CHLRE_12g509750v5 (Uncharacterized protein) in Chlamydomonas reinhardtii

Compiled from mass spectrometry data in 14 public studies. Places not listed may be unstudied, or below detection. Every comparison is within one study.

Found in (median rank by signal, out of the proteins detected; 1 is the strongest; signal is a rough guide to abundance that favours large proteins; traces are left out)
- cultured cells; no. 220 of 2600 (11 studies, middle half 86 to 320)

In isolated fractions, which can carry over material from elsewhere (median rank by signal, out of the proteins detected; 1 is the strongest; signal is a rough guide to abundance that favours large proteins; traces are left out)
- cultured cells, lipid droplets; no. 34 of 390 (1 study)
- cultured cells, membranes; no. 74 of 1800 (1 study)
- cultured cells, thylakoids; no. 89 of 2200 (1 study)